## Homo sapiens QSOX1, Sulfhydryl oxidase 1 (entries 1 to 255 of 766)

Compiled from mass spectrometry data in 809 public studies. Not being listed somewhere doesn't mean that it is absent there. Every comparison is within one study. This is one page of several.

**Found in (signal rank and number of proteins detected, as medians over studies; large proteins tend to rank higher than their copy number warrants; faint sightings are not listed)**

* NP/inner annulus fibrosus	no. 61 of 990 (1 study)
* semen	no. 72 of 1300 (2 studies, 19 to 120)
* uterine fluid	no. 100 of 2400 (1 study)
* inner annulus fibrosus	no. 70 of 970 (1 study)
* nucleus pulposus	no. 69 of 830 (1 study)
* bronchoalveolar lavage fluid	no. 130 of 1800 (5 studies, 81 to 180)
* blastocyst	no. 240 of 5800 (1 study)
* germinal vesicle oocytes	no. 250 of 6000 (1 study)
* seminal plasma	no. 70 of 460 (2 studies, 28 to 110)
* breast milk	no. 54 of 270 (2 studies, 31 to 78)
* amniotic fluid	no. 150 of 1700 (2 studies, 120 to 180)
* outer annulus fibrosus	no. 160 of 1500 (1 study)
* stratum corneum	no. 180 of 1800 (2 studies, 64 to 300)
* sweat	no. 130 of 920 (2 studies, 130 to 140)
* 2-cell embryo	no. 380 of 6100 (1 study)
* tear fluid	no. 240 of 2100 (8 studies, middle half 190 to 270)
* sputum	no. 160 of 960 (5 studies, 58 to 440)
* tear fluid and conjunctival cells	no. 180 of 1100 (1 study)
* vagina (microbial community with Homo sapiens)	no. 130 of 520 (1 study)
* aqueous humor	no. 160 of 740 (6 studies, 84 to 220)
* aortic valve	no. 380 of 3800 (1 study)
* intervertebral disc (Homo sapiens with Mycobacterium tuberculosis)	no. 230 of 1400 (1 study)
* urine	no. 190 of 900 (13 studies, middle half 150 to 220)
* annulus fibrosus	no. 63 of 100 (1 study)
* colon goblet cells	no. 520 of 6800 (1 study)
* surgical drain fluid	no. 270 of 1700 (1 study)
* sonicate fluid	no. 350 of 2700 (1 study)
* blood neutrophils	no. 400 of 3500 (10 studies, middle half 310 to 490)
* skin epidermis	no. 110 of 240 (1 study)
* heart	no. 480 of 4400 (3 studies, 280 to 2600)
* drain fluid	no. 280 of 1500 (1 study)
* bronchoalveolar lavage fluid (Homo sapiens with Severe acute respiratory syndrome coronavirus 2)	no. 200 of 720 (1 study)
* mitral valve	no. 330 of 1900 (2 studies, 310 to 340)
* intervertebral disc	no. 280 of 1400 (1 study)
* nasal secretions	no. 280 of 1400 (1 study)
* follicular fluid	no. 190 of 590 (2 studies, 150 to 230)
* wound fluid	no. 220 of 750 (1 study)
* carotid atherosclerotic plaque	no. 540 of 4400 (1 study)
* neutrophils	no. 450 of 2900 (5 studies, 190 to 900)
* embryo	no. 320 of 1200 (1 study)
* cerebrospinal fluid	no. 250 of 760 (28 studies, middle half 220 to 290)
* 3D intestinal model	no. 300 of 1100 (1 study)
* ocular surface	no. 370 of 1600 (1 study)
* ovarian carcinoma	no. 620 of 4400 (1 study)
* feces	no. 250 of 610 (1 study)
* 3D intestinal model (Homo sapiens with Entamoeba histolytica)	no. 370 of 1200 (1 study)
* stool microbiome (microbial community with Homo sapiens)	no. 280 of 720 (1 study)
* blood serum	no. 210 of 400 (19 studies, middle half 180 to 250)
* pancreatic β-like cell spheroids	no. 520 of 2400 (1 study)
* saliva	no. 300 of 750 (12 studies, middle half 200 to 320)
* prostate cancer organoids	no. 920 of 7100 (1 study)
* vitreous humor	no. 270 of 600 (4 studies, 160 to 350)
* blood plasma	no. 220 of 390 (38 studies, middle half 200 to 240)
* synovial fluid	no. 220 of 400 (2 studies, 200 to 250)
* endometrial organoids	no. 360 of 1100 (1 study)
* exhaled breath condensate	no. 180 of 270 (1 study)
* intestinal epithelial cell monolayers	no. 830 of 5500 (1 study)
* intestine	no. 590 of 2600 (1 study)
* meninges	no. 660 of 3100 (1 study)
* OE19 cells	no. 680 of 3200 (1 study)
* seminal vesicle	no. 520 of 1800 (1 study)
* decidua	no. 560 of 1900 (1 study)
* OVCAR-8 cells	no. 1100 of 6600 (1 study)
* mural thrombus	no. 560 of 1700 (1 study)
* PEO1 cells	no. 1100 of 6300 (1 study)
* WI-38 cells	no. 680 of 2500 (1 study)
* pancreatic cancer cell lines	no. 830 of 3500 (1 study)
* lens capsule	no. 370 of 680 (2 studies, 300 to 440)
* epithelium overlying fibroblastic foci	no. 730 of 2500 (1 study)
* honeycomb cyst airway	no. 860 of 3500 (1 study)
* bile	no. 660 of 2000 (2 studies, 590 to 730)
* carotid artery	no. 690 of 2200 (1 study)
* dermal interstitial fluid	no. 320 of 480 (1 study)
* jejunal enteroids	no. 1200 of 6700 (1 study)
* H441 cells	no. 1300 of 7600 (3 studies, 1000 to 1400)
* cholangiocytes	no. 1300 of 7500 (1 study)
* saliva (microbial community with Homo sapiens)	no. 510 of 1100 (1 study)
* small airway	no. 790 of 2600 (1 study)
* esophagus	no. 1100 of 4600 (4 studies, 33 to 1400)
* CaOV3 cells	no. 1100 of 5000 (1 study)
* maternal-fetal contact region	no. 550 of 1200 (1 study)
* colon organoids	no. 1200 of 5400 (2 studies, 1000 to 1300)
* alveoli	no. 600 of 1400 (1 study)
* upper respiratory tract swabs (Homo sapiens with Severe acute respiratory syndrome coronavirus 2)	no. 560 of 1200 (1 study)
* prostate cancer cells	no. 1400 of 7100 (3 studies, 680 to 4100)
* liver metastasis	no. 1400 of 7000 (1 study)
* gingival crevicular fluid (Homo sapiens with microbial community)	no. 830 of 2500 (1 study)
* gingival crevicular fluid	no. 500 of 880 (1 study)
* mesenchymal stem cells	no. 1200 of 4800 (2 studies, 1100 to 1200)
* chorionic villi	no. 660 of 1500 (1 study)
* NIH:OVCAR-3 cells	no. 1200 of 4900 (1 study)
* soleus muscle	no. 1300 of 5800 (1 study)
* hepatic stellate cells	no. 1400 of 6400 (1 study)
* tumor	no. 1400 of 6200 (1 study)
* KURAMOCHI cells	no. 1300 of 5100 (1 study)
* pancreatic neuroendocrine neoplasm	no. 1500 of 7000 (1 study)
* MRC-5 cells	no. 1400 of 5900 (1 study)
* colon	no. 1200 of 4400 (7 studies, 680 to 2000)
* stem cell-derived islets	no. 1300 of 4700 (1 study)
* ES-2 cells	no. 1300 of 4800 (1 study)
* pancreatic tumor	no. 1300 of 5100 (4 studies, 980 to 2200)
* enteroids	no. 1500 of 6300 (1 study)
* gastric tumor stroma	no. 740 of 1500 (1 study)
* DKFZ-BT66 cells	no. 1400 of 5700 (1 study)
* TEX cells	no. 1600 of 6800 (1 study)
* metastatic pancreatic ductal adenocarcinoma tumor	no. 1600 of 7000 (1 study)
* low-density neutrophils	no. 1100 of 3200 (1 study)
* skull	no. 1300 of 4200 (2 studies, 890 to 1600)
* colon mucosa	no. 1200 of 3700 (4 studies, 740 to 1500)
* choroid plexus organoids	no. 1600 of 6300 (1 study)
* SNU-387 cells	no. 1600 of 6300 (2 studies, 1200 to 1900)
* platelets	no. 1200 of 3500 (5 studies, 510 to 2200)
* head and neck squamous cell carcinoma tumor	no. 1900 of 9200 (1 study)
* sperm	no. 1100 of 3300 (8 studies, middle half 930 to 1900)
* bile duct	no. 1300 of 4600 (1 study)
* ovary	no. 950 of 2300 (1 study)
* infrarenal aorta	no. 970 of 2300 (1 study)
* 3D bone model	no. 1200 of 3300 (1 study)
* MRC-5 cells (Homo sapiens with Simian adenovirus Y25 with Severe acute respiratory syndrome coronavirus 2)	no. 1600 of 5900 (1 study)
* endothelial colony forming cells	no. 1900 of 8300 (1 study)
* thoracic aorta	no. 1700 of 6800 (1 study)
* breast tumor	no. 1300 of 4100 (7 studies, 440 to 2500)
* gastric tumor tissue	no. 800 of 1500 (1 study)
* MCF7 and T47D cells	no. 1800 of 7400 (1 study)
* OE33 cells	no. 1500 of 5500 (1 study)
* femoral artery	no. 1300 of 3600 (1 study)
* transplanted colon organoids	no. 1500 of 4700 (1 study)
* blood	no. 660 of 950 (1 study)
* aortic smooth muscle cells	no. 1600 of 5300 (1 study)
* breast	no. 1800 of 6600 (2 studies, 1600 to 1900)
* DKFZ-BT40 cells	no. 1700 of 5600 (1 study)
* left atrium	no. 1600 of 5300 (1 study)
* cancer-associated fibroblasts	no. 1800 of 6700 (2 studies, 1400 to 2200)
* rectal cancer	no. 1400 of 4000 (1 study)
* high-grade glioma	no. 1500 of 4600 (1 study)
* colorectal adenoma	no. 1600 of 5200 (2 studies, 1500 to 1800)
* iPSC-derived cardioids	no. 1600 of 4600 (1 study)
* pelvis	no. 1700 of 5400 (1 study)
* epidermis	no. 1000 of 1900 (1 study)
* fibroblastic foci	no. 1200 of 2700 (1 study)
* cardiac fibroblasts	no. 1500 of 3900 (1 study)
* pleura	no. 1700 of 5500 (1 study)
* placenta barrier model	no. 2000 of 7000 (1 study)
* SU.86.86 cells	no. 2100 of 7900 (1 study)
* organotypic epidermis	no. 2000 of 6700 (1 study)
* NUGC-4 cells	no. 1200 of 2300 (1 study)
* intestinal organoid monolayers (Homo sapiens with microbial community)	no. 1900 of 6300 (1 study)
* U937 cells	no. 1700 of 4600 (4 studies, 1400 to 2900)
* pancreatic tumor stroma	no. 1100 of 1900 (1 study)
* vertebra	no. 1900 of 5700 (1 study)
* skull bone marrow	no. 1600 of 4300 (1 study)
* lung	no. 1800 of 5300 (6 studies, 470 to 2300)
* Calu-3 cells	no. 2200 of 7400 (2 studies, 1300 to 3100)
* bone marrow stromal stem cells	no. 1500 of 3700 (1 study)
* H1299 cells	no. 2200 of 7500 (2 studies, 1400 to 3000)
* lung tumor	no. 1900 of 5700 (4 studies, 1600 to 2800)
* TIG-3 cells	no. 2100 of 6700 (1 study)
* olfactory mucosa	no. 1500 of 3300 (1 study)
* myocardium	no. 2000 of 6000 (1 study)
* OVSAHO cells	no. 1900 of 5000 (1 study)
* thyroid gland	no. 1700 of 4100 (2 studies, 1400 to 2000)
* pancreatic stroma	no. 1200 of 2000 (1 study)
* jejunal mucosa	no. 2100 of 6400 (1 study)
* colorectal tumor	no. 1900 of 5100 (4 studies, 1700 to 2100)
* pelvis bone marrow	no. 2000 of 5500 (1 study)
* vertebra bone marrow	no. 2000 of 5400 (1 study)
* right atrium	no. 2000 of 5200 (2 studies, 1900 to 2000)
* intermediate monocytes	no. 1800 of 4100 (1 study)
* lung adenocarcinoma cells	no. 2300 of 7100 (2 studies, 2300 to 2400)
* Calu-3 cells (Homo sapiens with Severe acute respiratory syndrome coronavirus 2)	no. 2400 of 7400 (4 studies, 1300 to 4100)
* OV231 cells	no. 2400 of 7200 (1 study)
* RT-112 cells	no. 1400 of 2600 (2 studies, 1300 to 1600)
* pancreatic ductal adenocarcinoma xenograft (Homo sapiens with Mus musculus)	no. 1500 of 2800 (1 study)
* skin	no. 1600 of 3000 (9 studies, middle half 680 to 1900)
* thyroid	no. 1300 of 2100 (2 studies)
* pancreas	no. 2300 of 6300 (2 studies, 1100 to 3400)
* trophectoderm stem cells	no. 1600 of 3000 (1 study)
* liver spheroids	no. 2200 of 5900 (1 study)
* blood platelets	no. 1300 of 1900 (3 studies, 1100 to 1600)
* TT cells	no. 2600 of 8100 (1 study)
* craniopharyngioma	no. 2100 of 5300 (1 study)
* esophageal epithelium	no. 1500 of 2500 (1 study)
* anterior lens capsule	no. 2200 of 5500 (1 study)
* NCI-H660 cells	no. 2900 of 9500 (1 study)
* HFF-1 cells	no. 2400 of 6500 (2 studies, 1800 to 3100)
* pancreatic islets	no. 2200 of 5200 (2 studies, 2100 to 2300)
* ARPE-19 cells	no. 2400 of 6600 (2 studies, 1700 to 3100)
* HT-29 cells	no. 2900 of 9100 (3 studies, 2500 to 3800)
* coronary artery endothelial cells	no. 1700 of 3100 (1 study)
* iPSC-derived astrocytes	no. 2600 of 6900 (2 studies, 1900 to 3200)
* midbrain organoids	no. 2500 of 6300 (1 study)
* NCI-H1650 cells	no. 1800 of 3300 (1 study)
* OECM-1 cells	no. 2600 of 6700 (1 study)
* iPSC-derived endothelial cells	no. 2600 of 6700 (1 study)
* patient-derived tumoroids	no. 2600 of 6600 (1 study)
* adrenal gland	no. 2700 of 6900 (2 studies, 2400 to 2900)
* peripheral blood AML blasts	no. 2400 of 5500 (1 study)
* umbilical vein endothelial cells	no. 2500 of 6200 (2 studies, 1400 to 3600)
* microglia	no. 2700 of 7200 (1 study)
* thrombus	no. 1500 of 2300 (1 study)
* LX-2 cells	no. 2700 of 7300 (2 studies, 2500 to 3000)
* paraganglioma	no. 1900 of 3500 (1 study)
* occipital artery	no. 2100 of 4200 (1 study)
* EA.hy926 cells	no. 2900 of 7900 (2 studies, 2400 to 3400)
* IMR-90 cells	no. 2800 of 7500 (1 study)
* hTERT RPE-1 cells	no. 2900 of 7800 (2 studies, 1700 to 4200)
* synovial membrane	no. 2800 of 7000 (1 study)
* feces (microbial community with Homo sapiens)	no. 1800 of 3000 (1 study)
* 1BR3-hTERT cells	no. 2900 of 7400 (1 study)
* PLB-985 cells	no. 2600 of 5900 (1 study)
* pancreatic tumor epithelium	no. 1900 of 3200 (1 study)
* MFM223 and MDA-MB-231 cells	no. 2800 of 6900 (1 study)
* alveolar type 2 epithelial cells	no. 1700 of 2600 (1 study)
* OVCAR-3 cells	no. 3200 of 8700 (2 studies, 2700 to 3700)
* heart left ventricle	no. 2800 of 6800 (2 studies, 2700 to 2900)
* exocrine pancreas parenchyma	no. 1700 of 2500 (1 study)
* DU145 cells	no. 2700 of 6200 (2 studies, 2400 to 3000)
* MM6 cells	no. 2700 of 5900 (1 study)
* PC-3 cells	no. 2800 of 6600 (8 studies, middle half 2000 to 3500)
* MUTZ-3 cells	no. 2300 of 4200 (1 study)
* HUVEC	no. 2800 of 6500 (5 studies, 2200 to 5000)
* retinal pigment epithelium	no. 3000 of 7100 (1 study)
* HT-1080 cells	no. 3200 of 8200 (3 studies, 2400 to 4000)
* Mono-Mac-6 cells	no. 2800 of 6000 (1 study)
* valve interstitial cells	no. 3100 of 7600 (1 study)
* right atrial appendage	no. 2200 of 3900 (1 study)
* oral squamous cell carcinoma	no. 2400 of 4600 (1 study)
* A375 cells	no. 3200 of 8000 (2 studies, 1800 to 4700)
* GP2d cells	no. 2800 of 6200 (1 study)
* colorectal cancer organoids	no. 2900 of 6300 (2 studies, 2300 to 3400)
* blood outgrowth endothelial cells	no. 3300 of 8300 (1 study)
* dermal microvascular endothelial cells	no. 2900 of 6500 (1 study)
* 22Rv1 cells	no. 3000 of 6700 (3 studies, 1300 to 4100)
* Hs 578T cells	no. 2800 of 5600 (2 studies, 2600 to 3000)
* RPE1 cells	no. 2400 of 4200 (2 studies, 1200 to 3600)
* H226 cells	no. 2100 of 3100 (1 study)
* N/TERT-1 keratinocytes	no. 3100 of 6900 (1 study)
* fibroblasts	no. 2900 of 6000 (4 studies, 2600 to 4100)
* pancreatic duct-like organoids	no. 2500 of 4200 (1 study)
* liver endothelial cells	no. 3600 of 8400 (1 study)
* LS1034 cells	no. 3500 of 7900 (1 study)
* brain endothelial cells	no. 3600 of 8500 (1 study)
* MDA-MB-231 cells	no. 3100 of 6400 (13 studies, middle half 2600 to 4100)
* granulosa cells	no. 3000 of 5700 (1 study)
* skin organoid epidermis	no. 3300 of 7100 (1 study)
* A549 cells	no. 3400 of 7300 (5 studies, 2000 to 5900)
* NB1 cells	no. 3600 of 8300 (2 studies, 3000 to 4300)
* CD4+CCR6+ T cells	no. 2800 of 5000 (1 study)
* epidermis of skin equivalent	no. 2400 of 3700 (1 study)
* THP-1 macrophages	no. 3200 of 6300 (2 studies, 3100 to 3200)
* 1321N1 cells	no. 4200 of 11000 (1 study)
* Caco-2 cells	no. 3400 of 7100 (2 studies, 2100 to 4600)
* ileum	no. 2400 of 3500 (1 study)
* ovarian tumor	no. 3400 of 7300 (3 studies, 1500 to 3800)
* bronchial epithelial cells (Homo sapiens with Severe acute respiratory syndrome coronavirus 2)	no. 2900 of 5400 (1 study)